Title: separase (Espl1), Rattus norvegicus

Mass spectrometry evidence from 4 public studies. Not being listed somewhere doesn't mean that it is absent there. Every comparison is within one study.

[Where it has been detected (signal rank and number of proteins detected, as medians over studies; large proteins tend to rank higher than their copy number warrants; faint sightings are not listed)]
* spermatocytes; #1200 of 4300 (1 study)
* heart primordium; #2400 of 7200 (1 study)
* primitive heart tube; #2900 of 7100 (1 study)
* testis; #3500 of 5600 (1 study)

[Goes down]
* Torin1 vs untreated, wild type, in rat RCS chondrosarcoma cells: 1.8× (n=4)
* Torin1 vs untreated, Fam134a knockout, in rat RCS chondrosarcoma cells: 2.5× (n=4)